**engB (Probable GTP-binding protein EngB) in Escherichia coli [P0A6P7]**

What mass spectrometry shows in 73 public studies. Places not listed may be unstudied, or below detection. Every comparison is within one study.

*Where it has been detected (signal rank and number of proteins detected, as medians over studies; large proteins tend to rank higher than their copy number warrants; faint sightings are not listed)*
cultured cells (Escherichia coli with Escherichia phage hildybeyeler)	rank 640 of 2400 (1 study)
biofilm	rank 650 of 2100 (2 studies, 460 to 840)
cultured cells	rank 620 of 1700 (61 studies, middle half 560 to 720)
adhered cells	rank 510 of 1000 (1 study)
cultured cells (Escherichia coli with Eggerthella lenta)	rank 590 of 1300 (1 study)
cultured cells (Escherichia coli with Escherichia virus T7)	rank 920 of 2700 (1 study)
cultured cells (Escherichia coli with Piromyces finnis)	rank 710 of 1600 (1 study)
biofilm (Proteus mirabilis with Escherichia coli)	rank 2400 of 5300 (1 study)
biofilm (Proteus mirabilis with Escherichia coli with Enterococcus faecalis)	rank 3000 of 5700 (1 study)

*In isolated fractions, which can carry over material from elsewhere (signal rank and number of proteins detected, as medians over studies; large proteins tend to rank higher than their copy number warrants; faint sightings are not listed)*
cultured cells, ribosomes	rank 120 of 660 (1 study)
cultured cells, extracellular vesicles	rank 180 of 750 (1 study)
cultured cells, 50S ribosomal subunits	rank 160 of 560 (1 study)
cultured cells, soluble high molecular weight fraction	rank 320 of 1800 (1 study)
cultured cells, insoluble fraction	rank 380 of 2200 (1 study)
cultured cells, soluble fraction	rank 480 of 2100 (1 study)
cultured cells, protein aggregates	rank 700 of 2400 (1 study)

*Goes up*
90 min outgrowth vs stationary phase (0 min) [Escherichia coli K-12 cells growing in LB]: 2.2× (n=2)
EPEC-1 infection (2 h) vs uninfected [human SNU-C5 colorectal cancer cells]: 4.6× (n=2)
EPEC-2 infection (2 h) vs uninfected [human SNU-C5 colorectal cancer cells]: 3.7× (n=2)
EPEC-1 TirAA infection (2 h) vs uninfected [human SNU-C5 colorectal cancer cells]: 5.1× (n=2)

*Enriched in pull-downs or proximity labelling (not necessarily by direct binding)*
RpoB-SPA pull-down vs untagged K12 mock pull-down [anti-FLAG pull-downs from Escherichia coli K12 lysate with TEV elution]: 3.1× (n=3, technical repeats)
RpoC-3xFLAG pull-down vs no-FLAG control pull-down [anti-FLAG pull-downs from formaldehyde-crosslinked Escherichia coli MG1655 cultures]: 2.2× (n=3)
Resc4 pull-down vs column without bait [soluble lysate of Escherichia coli on Ni-NTA columns]: 32× (n=2)

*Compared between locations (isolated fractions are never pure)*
outer membrane vesicles vs parent whole bacteria [Escherichia coli cultured cells]: 57× higher (n=3)